Rattus norvegicus Ccdc120 Coiled-coil domain containing 120

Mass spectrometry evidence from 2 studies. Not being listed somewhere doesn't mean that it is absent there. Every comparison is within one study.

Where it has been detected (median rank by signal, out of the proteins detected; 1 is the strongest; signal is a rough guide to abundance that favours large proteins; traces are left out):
• INS-1E cells  rank 2800 of 10000 (1 study)
• cerebellum molecular layer  rank 3100 of 5100 (1 study)

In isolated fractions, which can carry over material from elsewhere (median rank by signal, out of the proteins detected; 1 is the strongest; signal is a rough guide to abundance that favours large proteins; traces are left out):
• INS-1E cells, membranes  rank 1700 of 9300 (1 study)
• INS-1E cells, nucleus  rank 2500 of 9300 (1 study)

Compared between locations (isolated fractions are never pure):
• membrane fraction vs total lysate [Rattus norvegicus INS-1E cells]: 1.6-fold higher (n=3)